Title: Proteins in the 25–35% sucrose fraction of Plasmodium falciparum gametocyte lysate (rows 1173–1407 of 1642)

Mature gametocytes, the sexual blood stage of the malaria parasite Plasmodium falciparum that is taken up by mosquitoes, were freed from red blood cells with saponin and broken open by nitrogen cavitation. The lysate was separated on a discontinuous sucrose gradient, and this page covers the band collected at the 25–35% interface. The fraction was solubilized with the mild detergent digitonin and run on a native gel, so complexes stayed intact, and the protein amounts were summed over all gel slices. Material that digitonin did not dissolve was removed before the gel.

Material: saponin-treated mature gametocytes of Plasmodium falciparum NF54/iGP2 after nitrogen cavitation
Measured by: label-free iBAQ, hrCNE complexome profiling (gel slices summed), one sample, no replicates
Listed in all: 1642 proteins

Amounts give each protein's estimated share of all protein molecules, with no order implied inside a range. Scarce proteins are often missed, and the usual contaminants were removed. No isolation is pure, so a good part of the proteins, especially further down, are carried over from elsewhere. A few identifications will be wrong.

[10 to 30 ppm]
GMPS – GMP synthase [glutamine-hydrolyzing]
GST – Glutathione S-transferase
PF11_0207 – Uncharacterized protein PF3D7_1120000
PF3D7_0104500 – Uncharacterized protein
PF3D7_0418200 – Eukaryotic translation initiation factor 3 subunit M
PF3D7_0515600 – Uncharacterized protein
PF3D7_0524400 – Ribosome-interacting GTPase 1, putative
PF3D7_0617200 – Nuclear segregation protein
PF3D7_0621100 – Uncharacterized protein
PF3D7_0802000 – Glutamate dehydrogenase, putative
PF3D7_0813500 – PUB domain-containing protein, putative
PF3D7_1012200 – Rhoptry associated adhesin
PF3D7_1012500 – Phosphoglucomutase, putative
PF3D7_1211700 – DNA helicase
PF3D7_1224000 – GTP cyclohydrolase 1
PF3D7_1224900 – Splicing factor 3B subunit 6, putative
PF3D7_1236100 – Clustered-asparagine-rich protein
PF3D7_1411100.1 – Uncharacterized protein
PF3D7_1417500 – H/ACA ribonucleoprotein complex subunit 4, putative
PF3D7_1429800 – Coatomer subunit beta, putative

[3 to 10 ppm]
APE1 – DNA-(apurinic or apyrimidinic site) endonuclease
APN1 – Apurinic-apyrimidinic endonuclease 1
CyRPA – Cysteine-rich protective antigen
EIF6 – Eukaryotic translation initiation factor 6
GAK – GTP:AMP phosphotransferase
LytB – 4-hydroxy-3-methylbut-2-enyl diphosphate reductase, apicoplast
NMT – Glycylpeptide N-tetradecanoyltransferase
PF10_0343 – S-antigen protein
PF11_0240 – Dynein heavy chain-like protein 2
PF14_0366 – DNA primase small subunit
PF36 – Sporozoite surface protein P36
PF3D7_0105300 – Cyclase-associated protein
PF3D7_0107000.1 – Centrin-1
PF3D7_0107100 – Uncharacterized protein
PF3D7_0107400 – ATP synthase-associated protein, putative
PF3D7_0112200 – Multidrug resistance-associated protein 1
PF3D7_0207900 – Serine repeat antigen 2
PF3D7_0208500 – Acyl carrier protein
PF3D7_0209400 – Sugar phosphate phosphatase
PF3D7_0214100 – Protein transport protein SEC31
PF3D7_0218100 – Uncharacterized protein
PF3D7_0301300 – Epoxide hydrolase 1
PF3D7_0305200 – GRIP and coiled-coil domain-containing protein
PF3D7_0316900 – RING-type E3 ubiquitin transferase
PF3D7_0319700 – ABC transporter I family member 1, putative
PF3D7_0320100 – Protein transport protein SEC22
PF3D7_0323800 – Uncharacterized protein
PF3D7_0402000 – PRESAN domain-containing protein
PF3D7_0405900 – Apical sushi protein
PF3D7_0410600 – Hsp70 nucleotide exchange factor FES1
PF3D7_0412000 – LITAF-like zinc finger protein, putative
PF3D7_0413900 – Ubiquitin carboxyl-terminal hydrolase
PF3D7_0416500 – Repressor of RNA polymerase III transcription MAF1
PF3D7_0417500.1 – Memo-like protein
PF3D7_0418500 – Trafficking protein particle complex subunit
PF3D7_0423200 – BSD-domain protein, putative
PF3D7_0504000 – Cation transporting P-ATPase
PF3D7_0505500 – DNA mismatch repair protein
PF3D7_0512700 – Orotate phosphoribosyltransferase
PF3D7_0526900 – Transmembrane emp24 domain-containing protein, putative
PF3D7_0527200 – Ubiquitin carboxyl-terminal hydrolase
PF3D7_0528100 – AP complex subunit beta
PF3D7_0532300 – PRESAN domain-containing protein
PF3D7_0603200 – Mitochondrial chaperone BCS1, putative
PF3D7_0606500 – Polypyrimidine tract-binding protein, putative
PF3D7_0606700 – Coatomer alpha subunit, putative
PF3D7_0610700 – Transcription factor Pcc1
PF3D7_0611100 – Succinate dehydrogenase subunit 3, putative
PF3D7_0611300 – ATP synthase-associated protein, putative
PF3D7_0613300 – Rhoptry protein ROP14
PF3D7_0619500 – Acyl-CoA synthetase
PF3D7_0619700 – F-box domain-containing protein
PF3D7_0626100 – Oxidoreductase, short-chain dehydrogenase family, putative
PF3D7_0627100 – Ankyrin-repeat protein, putative
PF3D7_0629900 – Sec14-like cytosolic factor or phosphatidylinositol/phosphatidylcholine transfer protein, putative
PF3D7_0702500 – Uncharacterized protein
PF3D7_0703500 – Erythrocyte membrane-associated antigen
PF3D7_0704200 – tRNA m5C-methyltransferase, putative
PF3D7_0706400 – Ribosomal protein L37
PF3D7_0707800 – RAP protein, putative
PF3D7_0709100 – Cg1 protein
PF3D7_0709200 – Glutaredoxin-like protein
PF3D7_0710200 – Uncharacterized protein
PF3D7_0713400 – GPCR-like receptor SR25
PF3D7_0720700 – Phosphoinositide-binding protein, putative
PF3D7_0722200 – Rhoptry-associated leucine zipper-like protein 1
PF3D7_0725200 – Mago nashi protein homologue, putative
PF3D7_0727100 – Uncharacterized protein
PF3D7_0731300 – PRESAN domain-containing protein
PF3D7_0800100 – Erythrocyte membrane protein 1, PfEMP1
PF3D7_0802800 – Serine/threonine-protein phosphatase
PF3D7_0803500 – AAA family ATPase, putative
PF3D7_0808400 – Coatomer subunit epsilon, putative
PF3D7_0810800 – Hydroxymethyldihydropterin pyrophosphokinase-dihydropteroate synthase
PF3D7_0811900 – RNA-binding protein, putative
PF3D7_0815200 – Importin subunit beta, putative
PF3D7_0815500 – Uncharacterized protein
PF3D7_0815600 – Eukaryotic translation initiation factor 3 subunit G
PF3D7_0816000 – Ribosome assembly protein RRB1, putative
PF3D7_0821400 – Uncharacterized protein
PF3D7_0823500 – Inner membrane complex protein 1i, putative
PF3D7_0824800 – Uncharacterized protein
PF3D7_0826100 – HECT-like E3 ubiquitin ligase, putative
PF3D7_0826500 – Ubiquitin conjugation factor E4 B, putative
PF3D7_0831600 – Cytoadherence linked asexual protein 8
PF3D7_0902800 – Serine repeat antigen 9
PF3D7_0903500 – Nucleoporin NUP138, putative
PF3D7_0903600.1 – Uncharacterized protein
PF3D7_0904500 – Prefoldin subunit 4
PF3D7_0906100 – Vacuolar protein sorting-associated protein 46, putative
PF3D7_0909300 – Apoptosis-related protein
PF3D7_0910300 – Uncharacterized protein
PF3D7_0911100 – START domain-containing protein
PF3D7_0916700 – RNA-binding protein musashi, putative
PF3D7_0918900 – Glutamate--cysteine ligase
PF3D7_0927000 – HSP90 co-chaperone p23
PF3D7_0931400 – PUB domain-containing protein, putative
PF3D7_1001200 – Acyl-CoA binding protein, isoform 2, ACBP2
PF3D7_1001600 – Exported lipase 2
PF3D7_1002100 – EMP1-trafficking protein
PF3D7_1003600 – Inner membrane complex protein 1c, putative
PF3D7_1003800 – U5 small nuclear ribonucleoprotein component, putative
PF3D7_1011700 – UV excision repair protein RAD23
PF3D7_1011800 – PRE-binding protein
PF3D7_1012900 – Autophagy-related protein 18
PF3D7_1016400 – Serine/threonine protein kinase, FIKK family
PF3D7_1017000 – DNA polymerase
PF3D7_1019000 – Eukaryotic translation initiation factor subunit eIF2A, putative
PF3D7_1027400 – DNA-directed RNA polymerase II subunit RPB7, putative
PF3D7_1027700.1 – Centrin-3
PF3D7_1032100 – mRNA-decapping enzyme subunit 1, putative
PF3D7_1034000 – Sec1 family protein, putative
PF3D7_1035300 – Glutamate-rich protein GLURP
PF3D7_1036900 – Uncharacterized protein
PF3D7_1104600 – Radial spoke head protein, putative
PF3D7_1104800 – Metabolite/drug transporter, putative
PF3D7_1105600 – Translocon component PTEX88
PF3D7_1107300 – Polyadenylate-binding protein-interacting protein 1, putative
PF3D7_1107400 – DNA repair protein RAD51 homolog
PF3D7_1108100 – Uncharacterized protein
PF3D7_1113000 – Uncharacterized protein
PF3D7_1113700 – Glyoxalase I
PF3D7_1113800 – Uncharacterized protein
PF3D7_1118400 – Haloacid dehalogenase-like hydrolase, putative
PF3D7_1119000 – Acyl-CoA-binding protein, putative
PF3D7_1120400 – Alpha/beta hydrolase fold domain containing protein, putative
PF3D7_1122100 – GPI transamidase component GPI16, putative
PF3D7_1125400 – Mitochondrial import inner membrane translocase subunit TIM44, putative
PF3D7_1127100 – Deoxyuridine 5-triphosphate nucleotidohydrolase
PF3D7_1133800 – RNA (Uracil-5-)methyltransferase, putative
PF3D7_1145100 – Coatomer subunit gamma
PF3D7_1147300 – Uncharacterized protein
PF3D7_1148700 – PRESAN domain-containing protein
PF3D7_1149000 – Antigen 332, DBL-like protein
PF3D7_1149100.2 – Uncharacterized protein
PF3D7_1149400 – Uncharacterized protein
PF3D7_1203200 – Signal recognition particle 14 kDa protein
PF3D7_1206800 – Uncharacterized protein
PF3D7_1209400 – Probable cytosolic iron-sulfur protein assembly protein CIAO1 homolog
PF3D7_1209900 – ABC transporter B family member 7, putative
PF3D7_1213400 – Kelch domain-containing protein, putative
PF3D7_1214100 – GPI ethanolamine phosphate transferase 3, putative
PF3D7_1215400 – Uncharacterized protein
PF3D7_1216700 – Perforin-like protein 2
PF3D7_1218000 – Thrombospondin-related apical membrane protein
PF3D7_1220000 – Zinc finger protein, putative
PF3D7_1220600 – Uncharacterized protein
PF3D7_1221200 – Uncharacterized protein
PF3D7_1221900 – Uncharacterized protein
PF3D7_1224500 – Histone chaperone ASF1, putative
PF3D7_1225700 – VAC14 domain-containing protein, putative
PF3D7_1228900 – Uncharacterized protein
PF3D7_1229100 – Multidrug resistance-associated protein 2
PF3D7_1240000 – 3-hydroxyisobutyryl-coenzyme A hydrolase, putative
PF3D7_1242000 – Sulfhydryl oxidase
PF3D7_1242900 – Mitochondrial import inner membrane translocase subunit TIM13, putative
PF3D7_1247800 – Dipeptidyl peptidase 1
PF3D7_1249800 – THO complex subunit 2, putative
PF3D7_1301400 – Uncharacterized protein
PF3D7_1304100 – DNA ligase
PF3D7_1312700 – Uncharacterized protein
PF3D7_1312900 – Eukaryotic translation initation factor 4 gamma
PF3D7_1313700 – Maf-like protein, putative
PF3D7_1314400 – Uncharacterized protein
PF3D7_1315900 – Exportin-T
PF3D7_1319300 – tRNA (Guanine(26)-N(2))-dimethyltransferase, putative
PF3D7_1321400 – Palmitoyltransferase
PF3D7_1321700 – Splicing factor 1
PF3D7_1324600 – Uncharacterized protein
PF3D7_1324700 – SNARE protein, putative
PF3D7_1325400 – Malaria antigen
PF3D7_1328500 – Alpha/beta-hydrolase, putative
PF3D7_1329300 – Chromatin assembly factor 1 subunit B, putative
PF3D7_1329700 – Apicoplast calcium binding protein 1
PF3D7_1334500 – MSP7-like protein
PF3D7_1336400 – RanBPM and CLTH-like protein, putative
PF3D7_1337200 – 1-deoxy-D-xylulose-5-phosphate synthase
PF3D7_1338000 – LMBR1 domain-containing protein, putative
PF3D7_1355500 – Protein-serine/threonine phosphatase
PF3D7_1356100 – Uncharacterized protein
PF3D7_1361600 – Fe-S assembly protein IscX, putative
PF3D7_1366300 – Uncharacterized protein
PF3D7_1407100 – rRNA 2-O-methyltransferase fibrillarin, putative
PF3D7_1409300 – DNA damage-inducible protein 1, putative
PF3D7_1409600 – Phosphoglycerate mutase
PF3D7_1410200 – CTP synthase
PF3D7_1416600 – Uncharacterized protein
PF3D7_1428200 – Major facilitator superfamily domain-containing protein, putative
PF3D7_1432800 – HP12 protein homolog, putative
PF3D7_1433300 – Chromatin assembly factor 1 P55 subunit, putative
PF3D7_1435100 – Ribonuclease H2 subunit B, putative
PF3D7_1438600 – Uncharacterized protein
PF3D7_1442900 – Protein transport protein SEC7, putative
PF3D7_1446600 – Centrin-2
PF3D7_1452000 – Rhoptry neck protein 2
PF3D7_1453400 – Gamma-tubulin complex component, putative
PF3D7_1455500 – AP-1 complex subunit gamma, putative
PF3D7_1456500 – SCD domain-containing protein
PF3D7_1456700 – Armadillo repeat protein
PF3D7_1458700 – Exonuclease V, mitochondrial, putative
PF3D7_1458900 – Golgi apparatus membrane protein TVP23 homolog
PF3D7_1464500 – Uncharacterized protein
PF3D7_1468100 – Kelch domain-containing protein, putative
PF3D7_1469200 – Shewanella-like protein phosphatase 1, putative
PF3D7_1469400 – Nucleoside transporter 3, putative
PF3D7_1470800 – Chloroquine resistance marker protein
PF3D7_1472200 – Histone deacetylase, putative
PF3D7_1472300 – Intimal thickness related receptor IRP domain-containing protein
PF3D7_1477300 – PRESAN domain-containing protein
PFD1115c – Uncharacterized protein PFD1115c
PIP5K – Phosphatidylinositol 4-phosphate 5-kinase
PTP7 – EMP1 trafficking protein-7
RH2a – Reticulocyte-binding protein homolog 2a
TCTP – Translationally-controlled tumor protein homolog
TMK – Thymidylate kinase